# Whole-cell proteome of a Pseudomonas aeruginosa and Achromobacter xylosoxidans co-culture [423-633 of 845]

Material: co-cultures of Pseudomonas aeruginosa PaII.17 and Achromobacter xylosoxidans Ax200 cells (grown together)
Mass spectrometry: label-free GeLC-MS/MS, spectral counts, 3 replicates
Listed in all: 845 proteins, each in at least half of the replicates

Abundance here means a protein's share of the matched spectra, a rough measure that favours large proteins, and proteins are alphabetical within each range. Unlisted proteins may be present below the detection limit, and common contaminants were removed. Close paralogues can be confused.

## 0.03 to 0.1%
accA Acetyl-coenzyme A carboxylase carboxyl transferase subunit alpha from Pseudomonas aeruginosa
acpP1 Acyl carrier protein 1 from Pseudomonas aeruginosa
ansB Glutaminase-asparaginase from Pseudomonas aeruginosa
bamB Outer membrane protein assembly factor BamB from Pseudomonas aeruginosa
fabY Beta-ketoacyl-[acyl-carrier-protein] synthase FabY from Pseudomonas aeruginosa
greA Transcription elongation factor GreA from Pseudomonas aeruginosa
hisD Histidinol dehydrogenase from Pseudomonas aeruginosa
lptH Lipopolysaccharide export system protein LptH from Pseudomonas aeruginosa
pagL Lipid A deacylase PagL from Pseudomonas aeruginosa
pilO Type IV pilus inner membrane component PilO from Pseudomonas aeruginosa
ppa Inorganic pyrophosphatase from Pseudomonas aeruginosa
purF Amidophosphoribosyltransferase from Pseudomonas aeruginosa
rpoD RNA polymerase sigma factor RpoD from Pseudomonas aeruginosa
WP_006386201.1 3-deoxy-8-phosphooctulonate synthase
WP_006386932.1 glycerol kinase GlpK
WP_006387462.1 gamma-glutamyltransferase
WP_006388207.1 glutamine ABC transporter ATP-binding protein GlnQ
WP_006388265.1 lipopolysaccharide assembly protein LapB
WP_006388505.1 GNAT family N-acetyltransferase
WP_006388595.1 ABC transporter substrate-binding protein
WP_006388975.1 isochorismatase family protein
WP_020924435.1 23S rRNA (guanosine(2251)-2'-O)-methyltransferase RlmB
WP_020924624.1 outer membrane protein assembly factor BamD
WP_020924755.1 multidrug efflux RND transporter permease subunit AxyY
WP_020924762.1 TetR/AcrR family transcriptional regulator
WP_020924876.1 replication-associated recombination protein A
WP_020925316.1 ATP-binding protein
WP_020926002.1 Trk system potassium transporter TrkA
WP_020926586.1 kynureninase
WP_020927311.1 efflux RND transporter permease subunit
WP_020927368.1 bifunctional tetrahydrofolate synthase/dihydrofolate synthase
WP_020927413.1 PAS domain-containing methyl-accepting chemotaxis protein
WP_020927481.1 23S rRNA (adenine(2030)-N(6))-methyltransferase RlmJ
WP_020927506.1 C45 family peptidase
WP_020927827.1 ABC transporter substrate-binding protein
WP_024067748.1 undecaprenyldiphospho-muramoylpentapeptide beta-N-acetylglucosaminyltransferase
WP_024068116.1 CoA-acylating methylmalonate-semialdehyde dehydrogenase
WP_024069892.1 tRNA-binding protein
WP_026382373.1 DNA-3-methyladenine glycosylase I
WP_026382639.1 Holliday junction branch migration protein RuvA
WP_026383024.1 PhzF family phenazine biosynthesis protein
WP_026383443.1 homoserine kinase
WP_026383713.1 GntR family transcriptional regulator
WP_026384772.1 c-type cytochrome
WP_026385103.1 transporter associated domain-containing protein
WP_026385104.1 PhoH family protein
WP_031638974.1 aminopeptidase N from Pseudomonas aeruginosa
WP_031671280.1 LPS-assembly protein LptD from Pseudomonas aeruginosa
WP_038504633.1 serine/threonine protein kinase
WP_047992596.1 HAD family hydrolase
WP_049054270.1 aspartyl/asparaginyl beta-hydroxylase domain-containing protein
WP_053497256.1 type I methionyl aminopeptidase
WP_053498171.1 CinA family protein
WP_053499010.1 2,3,4,5-tetrahydropyridine-2,6-dicarboxylate N-succinyltransferase
WP_053500533.1 cyclopropane fatty acyl phospholipid synthase
WP_054439432.1 dihydroneopterin aldolase
WP_054444196.1 SDR family oxidoreductase
WP_054444974.1 Lrp/AsnC family transcriptional regulator
WP_054446291.1 CaiB/BaiF CoA-transferase family protein
WP_054471809.1 GntR family transcriptional regulator
WP_054471993.1 peptidoglycan editing factor PgeF
WP_054472170.1 enoyl-ACP reductase FabV
WP_054481920.1 ABC transporter substrate-binding protein
WP_054483094.1 hypothetical protein
WP_054484552.1 methyl-accepting chemotaxis protein
WP_054484748.1 glutathione S-transferase N-terminal domain-containing protein
WP_054497684.1 acetyl-CoA C-acyltransferase
WP_054498194.1 nitroreductase
WP_054498274.1 isochorismatase family protein
WP_054504931.1 CoA ester lyase
WP_054505700.1 nucleoside-diphosphate sugar epimerase/dehydratase
WP_054505706.1 glycosyltransferase
WP_054506006.1 lipid-A-disaccharide synthase
WP_054506471.1 Ldh family oxidoreductase
WP_054517235.1 NADP-dependent malic enzyme
WP_054517319.1 1-deoxy-D-xylulose-5-phosphate reductoisomerase
WP_054517662.1 response regulator transcription factor
WP_054518173.1 amidase
WP_058665579.1 MetQ/NlpA family ABC transporter substrate-binding protein
WP_060720806.1 formate dehydrogenase accessory protein FdhE
WP_076468543.1 malonyl-CoA synthase
WP_076472033.1 deaminated glutathione amidase
WP_080911455.1 zinc-binding alcohol dehydrogenase family protein from Pseudomonas aeruginosa
WP_080911461.1 methionine--tRNA ligase from Pseudomonas aeruginosa
WP_080911832.1 redox-regulated ATPase YchF from Pseudomonas aeruginosa
WP_107315517.1 nitrate reductase subunit beta
WP_107315547.1 aldo/keto reductase family oxidoreductase
WP_107315556.1 SIR2 family protein
WP_107315589.1 type VI secretion system ATPase TssH
WP_107315618.1 FMN reductase
WP_107315632.1 CMD domain protein
WP_107315844.1 RsmB/NOP family class I SAM-dependent RNA methyltransferase
WP_107315945.1 ABC transporter substrate-binding protein
WP_107315971.1 class I poly(R)-hydroxyalkanoic acid synthase
WP_107316049.1 PglZ domain-containing protein
WP_107316053.1 BREX protein BrxB domain-containing protein
WP_107316106.1 META domain-containing protein
WP_107316125.1 AsmA family protein
WP_107316257.1 DsbC family protein
WP_107316258.1 UbiH/UbiF family hydroxylase
WP_107316263.1 L-seryl-tRNA(Sec) selenium transferase
WP_107316297.1 SCO family protein
WP_107316299.1 hypothetical protein
WP_107316307.1 trypsin-like peptidase domain-containing protein
WP_107316446.1 AAA family ATPase
WP_107316646.1 folate-binding protein YgfZ
WP_107316711.1 Nudix family hydrolase
WP_107316735.1 dienelactone hydrolase family protein
WP_107316869.1 amidohydrolase family protein
WP_107316870.1 2-dehydropantoate 2-reductase
WP_107316879.1 amidase
WP_121327465.1 threonine--tRNA ligase from Pseudomonas aeruginosa
WP_152934616.1 homoserine dehydrogenase from Pseudomonas aeruginosa
WP_173361360.1 ribonuclease PH
WP_219993795.1 NAD(+) diphosphatase
WP_246892384.1 lytic murein transglycosylase
WP_246892401.1 HAMP domain-containing sensor histidine kinase
WP_246892420.1 methyl-accepting chemotaxis protein
WP_246892514.1 restriction endonuclease subunit S
WP_246892578.1 UDP-3-O-acyl-N-acetylglucosamine deacetylase
WP_246892581.1 LapD/MoxY N-terminal periplasmic domain-containing protein
WP_246892643.1 DNA cytosine methyltransferase
WP_247072894.1 phenylalanine--tRNA ligase subunit beta from Pseudomonas aeruginosa
WP_247073030.1 transketolase from Pseudomonas aeruginosa
WP_247073050.1 type III secretion system translocon subunit PopD from Pseudomonas aeruginosa
WP_277609042.1 AAA family ATPase from Pseudomonas aeruginosa

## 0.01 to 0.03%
aer Methyl-accepting chemotaxis protein Aer from Pseudomonas aeruginosa
argC N-acetyl-gamma-glutamyl-phosphate reductase from Pseudomonas aeruginosa
asd Aspartate-semialdehyde dehydrogenase from Pseudomonas aeruginosa
cc4 Cytochrome c4 from Pseudomonas aeruginosa
cspA Major cold shock protein CspA from Pseudomonas aeruginosa
dctP C4-dicarboxylate-binding periplasmic protein DctP from Pseudomonas aeruginosa
def Peptide deformylase from Pseudomonas aeruginosa
fur Ferric uptake regulation protein from Pseudomonas aeruginosa
nuoF NADH-quinone oxidoreductase subunit F from Pseudomonas aeruginosa
PA5475 Acetyltransferase PA5475 from Pseudomonas aeruginosa
phoP Two-component response regulator PhoP from Pseudomonas aeruginosa
pilP Type IV pilus inner membrane component PilP from Pseudomonas aeruginosa
ppiA Peptidyl-prolyl cis-trans isomerase A from Pseudomonas aeruginosa
secG Protein-export membrane protein SecG from Pseudomonas aeruginosa
WP_006384040.1 lipid A hydroxylase LpxO from Achromobacter xylosoxidans
WP_006384220.1 GntR family transcriptional regulator from Achromobacter xylosoxidans
WP_006386732.1 phosphoglycolate phosphatase from Achromobacter xylosoxidans
WP_006387473.1 pseudouridine synthase from Achromobacter xylosoxidans
WP_006387831.1 MOSC N-terminal beta barrel domain-containing protein from Achromobacter xylosoxidans
WP_006388856.1 2-aminoethylphosphonate--pyruvate transaminase from Achromobacter xylosoxidans
WP_006389564.1 AAA family ATPase from Achromobacter xylosoxidans
WP_006389739.1 ABC-type transport auxiliary lipoprotein family protein from Achromobacter xylosoxidans
WP_009878054.1 methyl-accepting chemotaxis protein PctA from Pseudomonas aeruginosa
WP_019485978.1 NAD(P)H-dependent anabolic L-arginine dehydrogenase DauB from Pseudomonas aeruginosa
WP_020924742.1 NADH-quinone oxidoreductase subunit J from Achromobacter xylosoxidans
WP_020925292.1 thiamine phosphate synthase from Achromobacter xylosoxidans
WP_020926506.1 gas vesicle accessory protein GvpU from Achromobacter xylosoxidans
WP_020929027.1 efflux RND transporter permease subunit from Achromobacter xylosoxidans
WP_023110521.1 Tex family protein from Pseudomonas aeruginosa
WP_024067863.1 complex I NDUFA9 subunit family protein from Achromobacter xylosoxidans
WP_026382871.1 cytochrome c from Achromobacter xylosoxidans
WP_026382898.1 metalloregulator ArsR/SmtB family transcription factor from Achromobacter xylosoxidans
WP_026383342.1 DUF2863 family protein from Achromobacter xylosoxidans
WP_026383565.1 protein-L-isoaspartate(D-aspartate) O-methyltransferase from Achromobacter xylosoxidans
WP_034015156.1 3-deoxy-7-phosphoheptulonate synthase from Pseudomonas aeruginosa
WP_035183793.1 OmpA family protein from Achromobacter xylosoxidans
WP_038503765.1 D-cysteine desulfhydrase family protein from Achromobacter xylosoxidans
WP_043173446.1 penicillin-binding protein activator from Pseudomonas aeruginosa
WP_047991035.1 methyl-accepting chemotaxis protein from Achromobacter xylosoxidans
WP_047991187.1 DUF1177 domain-containing protein from Achromobacter xylosoxidans
WP_047993391.1 hypothetical protein from Achromobacter xylosoxidans
WP_049054372.1 LysR substrate-binding domain-containing protein from Achromobacter xylosoxidans
WP_053498852.1 TetR/AcrR family transcriptional regulator from Achromobacter xylosoxidans
WP_053499116.1 bifunctional diguanylate cyclase/phosphodiesterase from Achromobacter xylosoxidans
WP_054438915.1 aldehyde dehydrogenase family protein from Achromobacter xylosoxidans
WP_054440595.1 YdcF family protein from Achromobacter xylosoxidans
WP_054472506.1 type III secretion system chaperone from Achromobacter xylosoxidans
WP_054480721.1 quinone-dependent dihydroorotate dehydrogenase from Achromobacter xylosoxidans
WP_054497944.1 MBL fold metallo-hydrolase from Achromobacter xylosoxidans
WP_054498068.1 biliverdin-producing heme oxygenase from Achromobacter xylosoxidans
WP_054505632.1 chorismate lyase from Achromobacter xylosoxidans
WP_076468107.1 lipopolysaccharide heptosyltransferase I from Achromobacter xylosoxidans
WP_080911698.1 chemotaxis response regulator protein-glutamate methylesterase from Pseudomonas aeruginosa
WP_081397405.1 polysaccharide pyruvyl transferase family protein from Achromobacter xylosoxidans
WP_104414514.1 Holliday junction branch migration DNA helicase RuvB from Achromobacter xylosoxidans
WP_107315659.1 alpha/beta hydrolase from Achromobacter xylosoxidans
WP_107315719.1 presqualene diphosphate synthase HpnD from Achromobacter xylosoxidans
WP_107315730.1 peptidase M14 from Achromobacter xylosoxidans
WP_107315904.1 UbiH/UbiF/VisC/COQ6 family ubiquinone biosynthesis hydroxylase from Achromobacter xylosoxidans
WP_107315933.1 hypothetical protein from Achromobacter xylosoxidans
WP_107315948.1 NADH-quinone oxidoreductase subunit M from Achromobacter xylosoxidans
WP_107316160.1 4-hydroxy-tetrahydrodipicolinate synthase from Achromobacter xylosoxidans
WP_107316305.1 histidine triad nucleotide-binding protein from Achromobacter xylosoxidans
WP_107316347.1 amidase family protein from Achromobacter xylosoxidans
WP_107316357.1 aldo/keto reductase from Achromobacter xylosoxidans
WP_107316473.1 NIPSNAP family protein from Achromobacter xylosoxidans
WP_107316482.1 D-amino acid dehydrogenase from Achromobacter xylosoxidans
WP_107316485.1 helix-turn-helix domain-containing protein from Achromobacter xylosoxidans
WP_107316657.1 flagellar biosynthesis protein FlhF from Achromobacter xylosoxidans
WP_107316774.1 molybdopterin adenylyltransferase from Achromobacter xylosoxidans
WP_107316785.1 StlD/DarB family beta-ketosynthase from Achromobacter xylosoxidans
WP_107316848.1 tRNA uridine-5-carboxymethylaminomethyl(34) synthesis enzyme MnmG from Achromobacter xylosoxidans
WP_232254223.1 hypothetical protein from Achromobacter xylosoxidans
WP_233436917.1 ProQ/FinO family protein from Achromobacter xylosoxidans
WP_233436963.1 IclR family transcriptional regulator from Achromobacter xylosoxidans
WP_246892436.1 MetQ/NlpA family ABC transporter substrate-binding protein from Achromobacter xylosoxidans
WP_246892440.1 Sec-independent protein translocase protein TatB from Achromobacter xylosoxidans
WP_246892472.1 hypothetical protein from Achromobacter xylosoxidans
WP_246892538.1 TetR/AcrR family transcriptional regulator from Achromobacter xylosoxidans
WP_246892547.1 aromatic alcohol reductase from Achromobacter xylosoxidans
WP_246892675.1 LD-carboxypeptidase from Achromobacter xylosoxidans
WP_246892687.1 UDP-N-acetylmuramate:L-alanyl-gamma-D-glutamyl-meso-diaminopimelate ligase from Achromobacter xylosoxidans
WP_246892709.1 VCBS domain-containing protein, partial from Achromobacter xylosoxidans
WP_247073033.1 twitching motility response regulator PilH from Pseudomonas aeruginosa
WP_281439698.1 OmpA family protein from Pseudomonas aeruginosa